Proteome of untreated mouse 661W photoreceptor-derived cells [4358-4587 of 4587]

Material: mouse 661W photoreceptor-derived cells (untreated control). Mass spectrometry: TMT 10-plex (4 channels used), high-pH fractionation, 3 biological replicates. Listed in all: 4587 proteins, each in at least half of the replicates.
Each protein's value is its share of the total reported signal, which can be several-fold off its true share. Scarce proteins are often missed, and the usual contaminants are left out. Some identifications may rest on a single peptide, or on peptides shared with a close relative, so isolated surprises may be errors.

tRNA endonuclease ANKZF1 (Ankzf1): 5 ppm; Nucleolar GTP-binding protein 2 (Gnl2): 5 ppm; Glycerol-3-phosphate acyltransferase 1, mitochondrial (Gpam): 5 ppm; Centromere-associated protein E (Cenpe): 4.9 ppm; Phospholipid scramblase 2 (Plscr2): 4.9 ppm; Threonine--tRNA ligase, mitochondrial (Tars2): 4.9 ppm; Negative elongation factor A (Nelfa): 4.9 ppm; NADH dehydrogenase [ubiquinone] 1 alpha subcomplex subunit 12 (Ndufa12): 4.8 ppm; G patch domain-containing protein 1 (Gpatch1): 4.8 ppm; Vacuolar protein sorting 13D (Vps13d): 4.8 ppm; E3 SUMO-protein ligase NSE2 (Nsmce2): 4.8 ppm; Large ribosomal subunit protein mL54 (Mrpl54): 4.8 ppm; SWI/SNF-related matrix-associated actin-dependent regulator of chromatin subfamily A member 5 (Smarca5): 4.8 ppm; Lysine-specific demethylase 3B (Kdm3b): 4.8 ppm; Anoctamin-8 (Ano8): 4.7 ppm; Adenine nucleotide translocase lysine N-methyltransferase (Antkmt): 4.7 ppm; Glucose-induced degradation protein 4 homolog (Gid4): 4.7 ppm; R3H and coiled-coil domain-containing protein 1 (R3hcc1): 4.7 ppm; STE20-related kinase adapter protein alpha (Strada): 4.7 ppm; Mannosyl-oligosaccharide 1,2-alpha-mannosidase IB (Man1a2): 4.7 ppm; Bcl-2 homologous antagonist/killer (Bak1): 4.7 ppm; Gametogenetin-binding protein 2 (Ggnbp2): 4.7 ppm; ATP-binding cassette sub-family D member 1 (Abcd1): 4.7 ppm.
Tyrosine-protein phosphatase non-receptor type 21 (Ptpn21): 4.6 ppm; Nephrin (Nphs1): 4.6 ppm; UBX domain-containing protein 2B (Ubxn2b): 4.6 ppm; Ran-binding protein 10 (Ranbp10): 4.6 ppm; FERM, ARHGEF and pleckstrin domain-containing protein 2 (Farp2): 4.6 ppm; Ena/VASP-like protein (Evl): 4.6 ppm; WD repeat-containing protein 41 (Wdr41): 4.6 ppm; Zinc finger, MYM domain containing 1, isoform CRA_b (Zmym1): 4.5 ppm; RanBP-type and C3HC4-type zinc finger-containing protein 1 (Rbck1): 4.5 ppm; GH3 domain-containing protein (Ghdc): 4.5 ppm; 1-phosphatidylinositol 3-phosphate 5-kinase (Pikfyve): 4.5 ppm; Signal-induced proliferation-associated protein 1 (Sipa1): 4.5 ppm; Intraflagellar transport protein 20 homolog (Ift20): 4.5 ppm; Desumoylating isopeptidase 1 (Desi1): 4.5 ppm; Protein lin-9 homolog (Lin9): 4.5 ppm; Septin-1 (Septin1): 4.5 ppm; Solute carrier family 23 member 2 (Slc23a2): 4.4 ppm; CD2 antigen cytoplasmic tail-binding protein 2 (Cd2bp2): 4.4 ppm; Zinc finger protein-like 1 (Zfpl1): 4.4 ppm; Chitobiosyldiphosphodolichol beta-mannosyltransferase (Alg1): 4.3 ppm; Actin-binding protein WASF1 (Wasf1): 4.3 ppm; Sodium/potassium/calcium exchanger 3 (Slc24a3): 4.3 ppm; E3 ubiquitin-protein ligase synoviolin (Syvn1): 4.3 ppm.
DNA helicase MCM8 (Mcm8): 4.3 ppm; DNA-directed RNA polymerases I and III subunit RPAC1 (Polr1c): 4.3 ppm; Nucleolar protein 14 (Nop14): 4.2 ppm; Nucleolar RNA helicase 2 (Ddx21): 4.2 ppm; Ubiquitin-conjugating enzyme E2 T (Ube2t): 4.2 ppm; FUN14 domain-containing protein 1 (Fundc1): 4.2 ppm; Protein YIPF5 (Yipf5): 4.2 ppm; Heme transporter HRG1 (Slc48a1): 4.2 ppm; CLK4-associating serine/arginine rich protein (Clasrp): 4.2 ppm; Peroxisomal membrane protein PEX16 (Pex16): 4.2 ppm; Pre-B-cell leukemia transcription factor-interacting protein 1 (Pbxip1): 4.2 ppm; THAP domain-containing protein 11 (Thap11): 4.2 ppm; Transmembrane protein 115 (Tmem115): 4.2 ppm; Exportin-6 (Xpo6): 4.1 ppm; Pentatricopeptide repeat-containing protein 1, mitochondrial (Ptcd1): 4.1 ppm; Macrophage colony-stimulating factor 1 (Csf1): 4.1 ppm; Type-1 angiotensin II receptor-associated protein (Agtrap): 4.1 ppm; Copine-2 (Cpne2): 4.1 ppm; NADH dehydrogenase (ubiquinone) complex I, assembly factor 6 (Ndufaf6): 4.1 ppm; A-kinase anchor protein 9 (Akap9): 4.1 ppm; GRB10-interacting GYF protein 1 (Gigyf1): 4 ppm; Amyloid-beta A4 precursor protein-binding family B member 1 (Apbb1): 4 ppm; TATA box-binding protein-like 1 (Tbpl1): 4 ppm.
Splicing factor ESS-2 homolog (Ess2): 4 ppm; DmX-like protein 1 (Dmxl1): 4 ppm; Signal transducer and activator of transcription (Stat2): 3.9 ppm; Intraflagellar transport protein 27 homolog (Ift27): 3.9 ppm; Zinc finger CCCH domain-containing protein 4 (Zc3h4): 3.9 ppm; 5'-AMP-activated protein kinase subunit gamma-2 (Prkag2): 3.8 ppm; Secretory carrier-associated membrane protein 2 (Scamp2): 3.8 ppm; Gamma-tubulin complex component 4 (Tubgcp4): 3.8 ppm; Dysbindin (Dtnbp1): 3.8 ppm; Interferon-induced helicase C domain-containing protein 1 (Ifih1): 3.7 ppm; Mitochondrial intermembrane space import and assembly protein 40 (Chchd4): 3.7 ppm; Erlin-1 (Erlin1): 3.7 ppm; Induced myeloid leukemia cell differentiation protein Mcl-1 homolog (Mcl1): 3.7 ppm; Cytosolic arginine sensor for mTORC1 subunit 2 (Castor2): 3.7 ppm; Protein-associating with the carboxyl-terminal domain of ezrin (Scyl3): 3.7 ppm; Protein DOP1A (Dop1a): 3.7 ppm; Ankyrin repeat and IBR domain-containing protein 1 (Ankib1): 3.7 ppm; Glycosaminoglycan xylosylkinase (Fam20b): 3.7 ppm; Bombesin receptor-activated protein C6orf89 homolog (Q99KU6): 3.7 ppm; Thrombospondin-4 (Thbs4): 3.6 ppm; Aftiphilin (Aftph): 3.6 ppm; Telomerase-binding protein EST1A (Smg6): 3.6 ppm; Putative glutathione-specific gamma-glutamylcyclotransferase 2 (Chac2): 3.6 ppm.
Guanine nucleotide-binding protein-like 3 (Gnl3): 3.6 ppm; Protein Smaug homolog 2 (Samd4b): 3.5 ppm; Eyes absent homolog (Eya3): 3.5 ppm; Transcription elongation factor A protein-like 9 (Tceal9): 3.5 ppm; Zinc finger CCHC domain-containing protein 8 (Zcchc8): 3.5 ppm; Complement C1r-A subcomponent (C1ra): 3.5 ppm; Transgelin-3 (Tagln3): 3.5 ppm; Rac GTPase-activating protein 1 (Racgap1): 3.4 ppm; Protein phosphatase 1 regulatory subunit 37 (Ppp1r37): 3.4 ppm; Hyccin (Hycc1): 3.4 ppm; Thioredoxin reductase 3 (Txnrd3): 3.4 ppm; Abl interactor 2 (Abi2): 3.4 ppm; Ubiquitin/ISG15-conjugating enzyme E2 L6 (Ube2l6): 3.4 ppm; Sorbin and SH3 domain-containing protein 1 (Sorbs1): 3.4 ppm; Pre-mRNA-splicing factor CWC22 homolog (Cwc22): 3.4 ppm; Large ribosomal subunit protein mL51 (Mrpl51): 3.4 ppm; Ras and Rab interactor 2 (Rin2): 3.3 ppm; Mitogen-activated protein kinase kinase kinase 3 (Map3k3): 3.3 ppm; Lysophospholipase D GDPD1 (Gdpd1): 3.3 ppm; Serine/threonine-protein kinase ULK1 (Ulk1): 3.3 ppm; Peroxisomal ATPase PEX6 (Pex6): 3.3 ppm; Glutamyl-tRNA(Gln) amidotransferase subunit C, mitochondrial (Gatc): 3.3 ppm; CDP-diacylglycerol--glycerol-3-phosphate 3-phosphatidyltransferase, mitochondrial (Pgs1): 3.2 ppm.
Guanylate kinase (Guk1): 3.2 ppm; MCG13350, isoform CRA_b (Kctd17): 3.2 ppm; Serine/threonine-protein phosphatase 2A regulatory subunit B'' subunit delta (Ppp2r3d): 3.2 ppm; S-adenosyl-L-methionine-dependent tRNA 4-demethylwyosine synthase TYW1 (Tyw1): 3.2 ppm; NADH dehydrogenase [ubiquinone] 1 beta subcomplex subunit 4 (Ndufb4): 3.2 ppm; Mediator of RNA polymerase II transcription subunit 9 (Med9): 3.1 ppm; Adenylate kinase 4, mitochondrial (Ak4): 3.1 ppm; Transmembrane protein 161A (Tmem161a): 3.1 ppm; Low-density lipoprotein receptor-related protein 2 (Lrp2): 3.1 ppm; Calpain-7 (Capn7): 3.1 ppm; Oncostatin M receptor, isoform CRA_b (Osmr): 3.1 ppm; Serine/threonine-protein kinase/endoribonuclease IRE1 (Ern1): 3.1 ppm; Ankyrin repeat domain-containing protein 13A (Ankrd13a): 3 ppm; Mitoguardin 2 (Miga2): 3 ppm; Synaptogyrin-3 (Syngr3): 3 ppm; Probable 28S rRNA (cytosine-C(5))-methyltransferase (Nop2): 3 ppm; Receptor-type tyrosine-protein phosphatase eta (Ptprj): 3 ppm; RNA cytidine acetyltransferase (Nat10): 3 ppm; Ubiquitin carboxyl-terminal hydrolase 38 (Usp38): 3 ppm; Non-SMC element 1 homolog (S. cerevisiae), isoform CRA_b (Nsmce1): 3 ppm; Phosphatidylinositol 4-phosphate 3-kinase C2 domain-containing subunit alpha (Pik3c2a): 3 ppm; Mediator of RNA polymerase II transcription subunit 21 (Med21): 2.9 ppm; Calcipressin-1 (Rcan1): 2.9 ppm.
Kalirin (Kalrn): 2.9 ppm; Ras-related protein Rab-6B (Rab6b): 2.9 ppm; Malignant T-cell-amplified sequence 2 (Mcts2): 2.9 ppm; Arf-GAP with Rho-GAP domain, ANK repeat and PH domain-containing protein 2 (Arap2): 2.9 ppm; Phosphorylase b kinase regulatory subunit alpha, liver isoform (Phka2): 2.9 ppm; Serine/threonine-protein kinase Nek3 (Nek3): 2.9 ppm; EKC/KEOPS complex subunit GON7 (Gon7): 2.9 ppm; Ribosomal L1 domain-containing protein 1 (Rsl1d1): 2.9 ppm; Serine/threonine-protein kinase greatwall (Mastl): 2.9 ppm; Serine protease FAM111A (Fam111a): 2.8 ppm; Slit homolog 2 protein (Slit2): 2.8 ppm; Short transient receptor potential channel 4-associated protein (Trpc4ap): 2.8 ppm; L-aminoadipate-semialdehyde dehydrogenase-phosphopantetheinyl transferase (Aasdhppt): 2.8 ppm; Phosphoglycerate kinase 2 (Pgk2): 2.8 ppm; Gem (Nuclear organelle) associated protein 4 (Gemin4): 2.8 ppm; G-protein coupled receptor-associated protein LMBRD2 (Lmbrd2): 2.8 ppm; Rho guanine nucleotide exchange factor 5 (Arhgef5): 2.7 ppm; Complex I assembly factor TIMMDC1, mitochondrial (Timmdc1): 2.7 ppm; Myeloid leukemia factor 2 (Mlf2): 2.7 ppm; RNA polymerase-associated protein LEO1 (Leo1): 2.7 ppm; Pyridine nucleotide-disulfide oxidoreductase domain-containing protein 1 (Pyroxd1): 2.7 ppm; TraB domain-containing protein (Trabd): 2.7 ppm; Toll-like receptor 3 (Tlr3): 2.7 ppm.
NAD-dependent protein deacylase sirtuin-5, mitochondrial (Sirt5): 2.7 ppm; ArfGAP with coiled-coil, ankyrin repeat and PH domains 3 (Acap3): 2.7 ppm; BLOC-2 complex member HPS5 (Hps5): 2.6 ppm; Single-strand selective monofunctional uracil DNA glycosylase (Smug1): 2.6 ppm; Mediator of RNA polymerase II transcription subunit 15 (Med15): 2.6 ppm; RNA polymerase I-specific transcription initiation factor RRN3 (Rrn3): 2.6 ppm; Dynamin-binding protein (Dnmbp): 2.6 ppm; Leucine-rich repeat-containing protein 1 (Lrrc1): 2.5 ppm; Histone H2A type 1-E (H2ac8): 2.5 ppm; FAD-dependent oxidoreductase domain-containing protein 2 (Foxred2): 2.5 ppm; Pericentriolar material 1 protein (Pcm1): 2.5 ppm; Leucine-rich repeat transmembrane protein FLRT3 (Flrt3): 2.5 ppm; EH domain-containing protein 3 (Ehd3): 2.4 ppm; Endonuclease domain-containing 1 protein (Endod1): 2.4 ppm; Ornithine decarboxylase (Odc1): 2.4 ppm; Metalloreductase STEAP2 (Steap2): 2.3 ppm; E3 ubiquitin-protein ligase FANCL (Fancl): 2.2 ppm; Eukaryotic translation initiation factor 4E transporter (Eif4enif1): 2.2 ppm; Transcription termination factor 2 (Ttf2): 2.2 ppm; U3 small nucleolar RNA-associated protein 6 homolog (Utp6): 2.2 ppm; F-box/LRR-repeat protein 15 (Fbxl15): 2.2 ppm; Sperm-associated antigen 5 (Spag5): 2.2 ppm; C2 domain-containing protein 5 (C2cd5): 2.1 ppm.
Phospholysine phosphohistidine inorganic pyrophosphate phosphatase (Lhpp): 2 ppm; S-phase kinase-associated protein 2 (Skp2): 2 ppm; Peroxisomal membrane protein PEX14 (Pex14): 2 ppm; NEDD4-like E3 ubiquitin-protein ligase WWP2 (Wwp2): 2 ppm; Rap guanine nucleotide exchange factor (GEF) 1 (Rapgef1): 2 ppm; Cytochrome P450 CYP4F16 (Cyp4f16): 2 ppm; Fanconi anemia group G protein homolog (Fancg): 1.9 ppm; Mitochondrial outer membrane protein SLC25A46 (Slc25a46): 1.9 ppm; Threonylcarbamoyl-AMP synthase (Yrdc): 1.9 ppm; ATP-binding cassette sub-family B member 6 (Abcb6): 1.9 ppm; ATP-dependent DNA helicase DDX11 (Ddx11): 1.9 ppm; U3 small nucleolar RNA-associated protein NOL7 (Nol7): 1.9 ppm; Serine/threonine-protein kinase ULK3 (Ulk3): 1.8 ppm; Creatine kinase B-type (Ckb): 1.8 ppm; DDRGK domain-containing protein 1 (Ddrgk1): 1.8 ppm; 18S rRNA (guanine-N(7))-methyltransferase (Bud23): 1.8 ppm; Poly(rC)-binding protein 4 (Pcbp4): 1.7 ppm; Protein lin-52 homolog (Lin52): 1.7 ppm; Single-stranded DNA-binding protein 2 (Ssbp2): 1.7 ppm; RAB6A-GEF complex partner protein 1 (Ric1): 1.7 ppm; MAP kinase-interacting serine/threonine-protein kinase 1 (Mknk1): 1.7 ppm; SEC14-like protein 2 (Sec14l2): 1.7 ppm; Hepatocyte growth factor receptor (Met): 1.6 ppm.
Mediator of RNA polymerase II transcription subunit 14 (Med14): 1.6 ppm; ERO1-like (S. cerevisiae) (Ero1l): 1.6 ppm; Homocysteine-responsive endoplasmic reticulum-resident ubiquitin-like domain member 1 protein (Herpud1): 1.6 ppm; DENN domain-containing protein 5A (Dennd5a): 1.6 ppm; DNA polymerase epsilon subunit 4 (Pole4): 1.6 ppm; E3 ubiquitin-protein ligase SH3RF3 (Sh3rf3): 1.5 ppm; Disco-interacting protein 2 homolog C (Dip2c): 1.5 ppm; Serine/threonine-protein kinase STK11 (Stk11): 1.5 ppm; Solute carrier family 53 member 1 (Xpr1): 1.5 ppm; Separin (Espl1): 1.5 ppm; Tumor necrosis factor receptor superfamily member 12A (Tnfrsf12a): 1.4 ppm; F-box DNA helicase 1 (Fbh1): 1.4 ppm; DNA-binding protein inhibitor ID-1 (Id1): 1.4 ppm; Rootletin (Crocc): 1.4 ppm; Serine/threonine-protein kinase 16 (Stk16): 1 ppm; Tyrosine-protein kinase Fyn (Fyn): 1 ppm; RIKEN cDNA 8030462N17 gene (8030462N17Rik): 0.94 ppm; RAD50-interacting protein 1 (Rint1): 0.92 ppm; FYVE, RhoGEF and PH domain-containing protein 3 (Fgd3): 0.91 ppm; Pleckstrin homology domain-containing family G member 3 (Plekhg3): 0.72 ppm; Succinyl-CoA:3-ketoacid coenzyme A transferase 2B, mitochondrial (Oxct2b): 0.63 ppm; Dual specificity mitogen-activated protein kinase kinase 5 (Map2k5): 0.62 ppm; Ubiquitin-conjugating enzyme E2 E1 (Ube2e1): 0.48 ppm.